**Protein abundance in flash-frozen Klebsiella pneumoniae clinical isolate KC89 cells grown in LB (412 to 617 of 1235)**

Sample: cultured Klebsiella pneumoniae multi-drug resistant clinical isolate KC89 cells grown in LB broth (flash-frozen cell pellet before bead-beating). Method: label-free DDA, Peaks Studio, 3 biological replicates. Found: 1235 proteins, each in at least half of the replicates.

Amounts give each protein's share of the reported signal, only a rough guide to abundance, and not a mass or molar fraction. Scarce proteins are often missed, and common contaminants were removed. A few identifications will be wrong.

gene	protein_id	protein_name	share (%)
gpmB	A0A0H3GMA1	Probable phosphoglycerate mutase GpmB	0.027
gmhA	A0A0H3GIQ6	Phosphoheptose isomerase	0.027
ispG	A0A0H3GRM8	4-hydroxy-3-methylbut-2-en-1-yl diphosphate synthase (flavodoxin)	0.027
prfB	A0A0H3GSW3	Peptide chain release factor 2	0.027
rhlE	A0A0H3GLU4	ATP-dependent RNA helicase RhlE	0.027
speE	A0A0H3GMP3	Polyamine aminopropyltransferase	0.026
glmU	A0A0H3GVB1	Bifunctional protein GlmU	0.026
KPHS_49050	A0A0H3GWR0	Nitrite reductase (NADH) small subunit	0.026
KPHS_19790	A0A0H3GR76	Purine nucleoside phosphoramidase	0.025
KPHS_03510	A0A0H3GQD3	Plasmid segregation protein ParM	0.025
fur	A0A0H3GQ83	Ferric uptake regulation protein	0.025
damX	A0A0H3H403	Cell division protein DamX	0.025
KPHS_14190	A0A0H3GPM4	Inhibitor of vertebrate lysozyme	0.025
KPHS_04190	A0A0H3GMA7	Protein HflC	0.025
KPHS_10980	A0A0H3GNG0	Sec translocon accessory complex subunit YajC	0.025
KPHS_17060	A0A0H3GUM1	serine-type D-Ala-D-Ala carboxypeptidase	0.025
KPHS_44240	A0A0H3GXE4	Peptidase M48 domain-containing protein	0.025
fmt	A0A0H3GU02	Methionyl-tRNA formyltransferase	0.025
rbfA	A0A0H3GYX1	Ribosome-binding factor A	0.025
rsmC	A0A0H3GIT7	Ribosomal RNA small subunit methyltransferase C	0.025
add	A0A0H3GP55	Adenosine deaminase	0.025
htpX	A0A0H3H016	Protease HtpX	0.025
KPHS_37840	A0A0H3GVT4	YfcL family protein	0.025
KPHS_24200	A0A0H3GP67	Fumarate hydratase class I	0.024
def	A0A0H3H3U3	Peptide deformylase	0.024
cpxR	A0A0H3GGB5	Transcriptional regulatory protein CpxR	0.024
KPHS_31520	A0A0H3GPJ4	Phosphoenolpyruvate synthase	0.024
KPHS_34260	A0A0H3H084	Ferritin	0.024
ftsA	A0A0H3GJA5	Cell division protein FtsA	0.024
psd	A0A0H3GM92	Phosphatidylserine decarboxylase proenzyme	0.024
guaC	A0A0H3GRS0	GMP reductase	0.024
ribB	A0A0H3H374	3,4-dihydroxy-2-butanone 4-phosphate synthase	0.024
rcsB	A0A0H3GVM1	Transcriptional regulatory protein RcsB	0.024
obg	A0A0H3GTR5	GTPase Obg	0.024
selD	A0A0H3GVV9	Selenide, water dikinase	0.024
KPHS_15250	A0A0H3GLF1	PhoH-like protein	0.024
KPHS_12180	A0A0H3GNS9	Thioredoxin protein	0.024
KPHS_04750	A0A0H3GI97	Metalloprotease PmbA	0.023
argG	A0A0H3GY11	Argininosuccinate synthase	0.023
KPHS_09100	A0A0H3GJM8	peptidase Do	0.023
KPHS_46120	A0A0H3GTH5	YfdX like protein	0.023
lolA	A0A0H3GKZ2	Outer-membrane lipoprotein carrier protein	0.023
KPHS_23560	A0A0H3GWL1	D-lactate dehydrogenase	0.023
KPHS_11990	A0A0H3GP51	Nucleoid-associated protein KPHS_11990	0.023
KPHS_42170	A0A0H3GSE0	L-serine dehydratase	0.023
KPHS_37420	A0A0H3GR55	NADH-quinone oxidoreductase subunit E	0.023
KPHS_52770	A0A0H3GV83	Beta sliding clamp	0.022
rph	A0A0H3H4J2	Ribonuclease PH	0.022
rcsF	A0A0H3GN11	Outer membrane lipoprotein RcsF	0.022
asd	A0A0H3H447	Aspartate-semialdehyde dehydrogenase	0.022
engB	A0A0H3GG62	Probable GTP-binding protein EngB	0.022
KPHS_00190	A0A0H3GLA9	Thiol:disulfide interchange protein	0.022
wecC	A0A0H3GLK6	UDP-N-acetyl-D-mannosamine dehydrogenase	0.022
parC	A0A0H3GXR1	DNA topoisomerase 4 subunit A	0.022
KPHS_52740	A0A0H3GZ11	Sugar phosphatase YidA	0.022
cpoB	A0A0H3GQ27	Cell division coordinator CpoB	0.021
KPHS_16850	A0A0H3GLW8	Probable ATP-binding protein YbiT	0.021
KPHS_43940	A0A0H3GXB9	tRNA-modifying protein YgfZ	0.021
folD	A0A0H3GNU6	Bifunctional protein FolD	0.021
rlmJ	A0A0H3GX18	Ribosomal RNA large subunit methyltransferase J	0.021
KPHS_01840	A0A0H3GLN9	NAD(P)H-flavin reductase	0.02
katG	A0A0H3GQ65	Catalase-peroxidase	0.02
yidC	A0A0H3H4V7	Membrane protein insertase YidC	0.02
glk	A0A0H3GT96	Glucokinase	0.02
rpe	A0A0H3GYE8	Ribulose-phosphate 3-epimerase	0.02
ddl	A0A0H3GSI5	D-alanine--D-alanine ligase	0.02
KPHS_36890	A0A0H3GVK3	Nucleoid-associated protein KPHS_36890	0.02
mqo	A0A0H3GVK6	Probable malate:quinone oxidoreductase	0.02
KPHS_01210	A0A0H3GPS6	Peptidyl-prolyl cis-trans isomerase C	0.02
KPHS_00940	A0A0H3GLG9	Glycerol dehydrogenase	0.02
KPHS_39150	A0A0H3GTK6	Ancillary SecYEG translocon subunit	0.02
KPHS_52870	A0A0H3GV94	Quinone reductase	0.02
rlmB	A0A0H3GQK6	23S rRNA (guanosine-2'-O-)-methyltransferase RlmB	0.02
gshB	A0A0H3GXI6	Glutathione synthetase	0.02
lptD	A0A0H3GMF8	LPS-assembly protein LptD	0.02
KPHS_11360	A0A0H3GSR0	Lipoprotein YajG	0.02
trmB	A0A0H3GT61	tRNA (guanine-N(7)-)-methyltransferase	0.02
KPHS_17930	A0A0H3GQX4	ATP-dependent Clp protease ATP-binding subunit ClpA	0.019
KPHS_50680	A0A0H3GZY5	Outer membrane lipoprotein	0.019
KPHS_38280	A0A0H3GWF8	Cysteine synthase	0.019
thyA	A0A0H3GX29	Thymidylate synthase	0.019
KPHS_02780	A0A0H3GKZ3	Aminotransferase	0.019
KPHS_18130	A0A0H3GQZ4	YcaO domain-containing protein	0.019
rnk	A0A0H3GTV2	Regulator of nucleoside diphosphate kinase	0.019
KPHS_44580	A0A0H3GYB8	dITP/XTP pyrophosphatase	0.019
apt	A0A0H3GSW8	Adenine phosphoribosyltransferase	0.019
KPHS_45580	A0A0H3GYI2	Alcohol dehydrogenase	0.018
KPHS_46590	A0A0H3GXX3	DUF883 domain-containing protein	0.018
KPHS_00010	A0A0H3GPG8	Flavodoxin	0.018
KPHS_45870	A0A0H3GTF8	Inorganic triphosphatase	0.018
KPHS_14900	A0A0H3GLC0	UspA domain-containing protein	0.018
KPHS_20770	A0A0H3GLP6	Scaffolding protein for murein-synthesising holoenzyme	0.018
trhO	A0A0H3GVF7	tRNA uridine(34) hydroxylase	0.018
KPHS_39870	A0A0H3GRV8	Pseudouridine synthase	0.018
prmA	A0A0H3GWC1	Ribosomal protein L11 methyltransferase	0.018
KPHS_02570	A0A0H3GGU7	Maltose/maltodextrin transport system permease protein	0.018
udk	A0A0H3GVV7	Uridine kinase	0.018
KPHS_19870	A0A0H3GLH7	Ferric aerobactin receptor	0.018
KPHS_18350	A0A0H3GMC6	Enzyme	0.018
KPHS_04760	A0A0H3GQS6	Soluble cytochrome b562	0.018
KPHS_13060	A0A0H3GT82	YdgH/BhsA/McbA-like domain-containing protein	0.017
hscA	A0A0H3GW40	Chaperone protein HscA	0.017
KPHS_47290	A0A0H3GY16	RNA-binding protein YhbY	0.017
cmk	A0A0H3GL15	Cytidylate kinase	0.017
rnc	A0A0H3GWU8	Ribonuclease 3	0.017
ihfB	A0A0H3GQN5	Integration host factor subunit beta	0.017
proC	A0A0H3GIZ4	Pyrroline-5-carboxylate reductase	0.017
rsmG	A0A0H3GXV3	Ribosomal RNA small subunit methyltransferase G	0.017
trmA	A0A0H3GGE9	tRNA/tmRNA (uracil-C(5))-methyltransferase	0.017
KPHS_15900	A0A0H3GLL3	Phospho-2-dehydro-3-deoxyheptonate aldolase	0.017
gmk	A0A0H3GUV0	Guanylate kinase	0.016
nagZ	A0A0H3GRI5	Beta-hexosaminidase	0.016
KPHS_23500	A0A0H3GNX7	Universal stress protein F	0.016
KPHS_01030	A0A0H3GK98	Morphology and auto-aggregation control protein	0.016
rsmA	A0A0H3GJ37	Ribosomal RNA small subunit methyltransferase A	0.016
KPHS_36650	A0A0H3GSU9	Multiphosphoryl transfer protein	0.016
carA	A0A0H3GI28	Carbamoyl phosphate synthase small chain	0.016
kdsB	A0A0H3GMB7	3-deoxy-manno-octulosonate cytidylyltransferase	0.016
KPHS_21170	A0A0H3GLS9	Exodeoxyribonuclease III	0.016
gshA	A0A0H3GWK8	Glutamate--cysteine ligase	0.016
KPHS_51670	A0A0H3GUV5	Fructose-1,6-bisphosphatase	0.016
rpsL	A0A0H3GU37	Small ribosomal subunit protein uS12	0.016
KPHS_29700	A0A0H3GQS4	N-ethylmaleimide reductase	0.016
murF	A0A0H3GRQ0	UDP-N-acetylmuramoyl-tripeptide--D-alanyl-D-alanine ligase	0.016
trmJ	A0A0H3GTM3	tRNA (cytidine/uridine-2'-O-)-methyltransferase TrmJ	0.016
menB	A0A0H3GR41	1,4-dihydroxy-2-naphthoyl-CoA synthase	0.015
rlmI	A0A0H3GQU0	Ribosomal RNA large subunit methyltransferase I	0.015
parE	A0A0H3H365	DNA topoisomerase 4 subunit B	0.015
amn	A0A0H3GV47	AMP nucleosidase	0.015
KPHS_37740	A0A0H3GVS7	Dihydrofolate synthase/folylpolyglutamate synthase	0.015
yihI	A0A0H3GK12	Der GTPase-activating protein YihI	0.015
KPHS_23930	A0A0H3GSQ3	Glutamate dehydrogenase	0.015
KPHS_36210	A0A0H3H0R0	ATP-binding protein	0.015
deoA	A0A0H3GRD1	Thymidine phosphorylase	0.015
KPHS_51060	A0A0H3H4G0	YibL family ribosome-associated protein	0.015
rodZ	A0A0H3GWN6	Cytoskeleton protein RodZ	0.015
atpB	A0A0H3H0K2	ATP synthase subunit a	0.015
trpB	A0A0H3GNB7	Tryptophan synthase beta chain	0.015
secD	A0A0H3GNZ4	Protein translocase subunit SecD	0.015
mtlD	A0A0H3H019	Mannitol-1-phosphate 5-dehydrogenase	0.015
KPHS_16720	A0A0H3GKE1	Glutamine ABC transporter periplasmic protein	0.015
KPHS_18240	A0A0H3GQN8	UPF0434 protein KPHS_18240	0.015
dxs	A0A0H3GJ34	1-deoxy-D-xylulose-5-phosphate synthase	0.015
panB	A0A0H3GMQ9	3-methyl-2-oxobutanoate hydroxymethyltransferase	0.014
cysQ	A0A0H3GLJ4	3'(2'),5'-bisphosphate nucleotidase CysQ	0.014
KPHS_46300	A0A0H3GVW0	Glycerone kinase	0.014
KPHS_00170	A0A0H3GG57	Protein YihD	0.014
KPHS_40700	A0A0H3GU68	DNA-binding protein	0.014
KPHS_37600	A0A0H3GT41	Dihydroneopterin triphosphate 2'-epimerase	0.014
KPHS_32070	A0A0H3GPN0	Nitrate reductase molybdenum cofactor assembly chaperone NarJ	0.014
KPHS_40970	A0A0H3GS41	Osmotically-inducible protein Y	0.014
msrA	A0A0H3GHE5	Peptide methionine sulfoxide reductase MsrA	0.014
proB	A0A0H3GK38	Glutamate 5-kinase	0.014
prfA	A0A0H3GV19	Peptide chain release factor 1	0.014
KPHS_02830	A0A0H3GL04	Single-stranded DNA-binding protein	0.014
KPHS_20110	A0A0H3GVM4	Enzyme	0.014
KPHS_32130	A0A0H3GV04	Nitrate/nitrite response regulator protein NarL	0.014
fdhE	A0A0H3GG77	Protein FdhE homolog	0.014
KPHS_37520	A0A0H3GR64	UPF0304 protein KPHS_37520	0.013
murC	A0A0H3GI71	UDP-N-acetylmuramate--L-alanine ligase	0.013
mscL	A0A0H3GWI1	Large-conductance mechanosensitive channel	0.013
KPHS_03810	A0A0H3GQG0	Lipoprotein	0.013
KPHS_21270	A0A0H3GLT9	DNA-binding transcriptional activator OsmE	0.013
uup	A0A0H3GR34	ATP-binding protein Uup	0.013
btuB	A0A0H3GKA3	Vitamin B12 transporter BtuB	0.013
gsk	A0A0H3GP56	Guanosine-inosine kinase	0.013
glpE	A0A0H3GZJ5	Thiosulfate sulfurtransferase GlpE	0.013
uvrA	A0A0H3GGW8	UvrABC system protein A	0.013
rdgC	A0A0H3GNX8	Recombination-associated protein RdgC	0.013
purM	A0A0H3GRL0	Phosphoribosylformylglycinamidine cyclo-ligase	0.013
zipA	A0A0H3GTB2	Cell division protein ZipA	0.013
KPHS_19610	A0A0H3GVH1	Ribonuclease E	0.013
purC	A0A0H3GRJ1	Phosphoribosylaminoimidazole-succinocarboxamide synthase	0.013
KPHS_43060	A0A0H3H2C2	Lipoprotein YgdI/YgdR-like SH3-like domain-containing protein	0.013
KPHS_00410	A0A0H3GPL2	Formate dehydrogenase-O alpha subunit	0.013
KPHS_35490	A0A0H3GV79	Lipopolysaccharide O-antigen ABC transport system ATP-binding component	0.013
KPHS_35690	A0A0H3GV97	Polysaccharide export protein	0.013
KPHS_09460	A0A0H3GS83	DL-methionine transporter ATP-binding subunit	0.013
KPHS_28520	A0A0H3GNX1	Cryptic nitrate reductase 2 beta subunit	0.013
secY	A0A0H3GZ91	Protein translocase subunit SecY	0.012
fadR	A0A0H3GVA3	Fatty acid metabolism regulator protein	0.012
dapB	A0A0H3GN28	4-hydroxy-tetrahydrodipicolinate reductase	0.012
KPHS_33390	A0A0H3GUP5	RutC family protein YoaB	0.012
KPHS_01460	A0A0H3GPV6	Uroporphyrinogen III methylase	0.012
ftsE	A0A0H3GZP6	Cell division ATP-binding protein FtsE	0.012
nagB	A0A0H3GK04	Glucosamine-6-phosphate deaminase	0.012
KPHS_13260	A0A0H3GTA7	Sucrose porin	0.012
ilvE	A0A0H3GPS2	Branched-chain-amino-acid aminotransferase	0.012
pagP	A0A0H3GPV4	Lipid A acyltransferase PagP	0.012
hslV	A0A0H3GLF6	ATP-dependent protease subunit HslV	0.012
KPHS_13340	A0A0H3GPG2	Periplasmic binding protein	0.012
KPHS_36640	A0A0H3GVH8	Phosphofructokinase	0.012
KPHS_19030	A0A0H3GR87	YccJ protein	0.012
KPHS_18400	A0A0H3GMD0	Asparaginyl-tRNA synthetase	0.012
KPHS_21000	A0A0H3GN56	Acid phosphatase	0.012
KPHS_19770	A0A0H3GLG8	Hydrolase	0.012
KPHS_37480	A0A0H3GWB6	Glutamate-pyruvate aminotransferase AlaA	0.012
KPHS_07690	A0A0H3GN49	Apo-citrate lyase phosphoribosyl-dephospho-CoA transferase	0.012
KPHS_18380	A0A0H3GR18	OmpK35 protein	0.011
lptE	A0A0H3GJZ1	LPS-assembly lipoprotein LptE	0.011
KPHS_37560	A0A0H3H120	Uncharacterized Nudix hydrolase YfcD	0.011
ghrB	A0A0H3GYP5	Glyoxylate/hydroxypyruvate reductase B	0.011
KPHS_31790	A0A0H3GU86	YciI domain protein	0.011
KPHS_44190	A0A0H3GXD9	Small-conductance mechanosensitive channel	0.011
pyrD	A0A0H3GQR8	Dihydroorotate dehydrogenase (quinone)	0.011
KPHS_29600	A0A0H3GQR5	MarR family transcriptional regulator, transcriptional regulator for hemolysin	0.011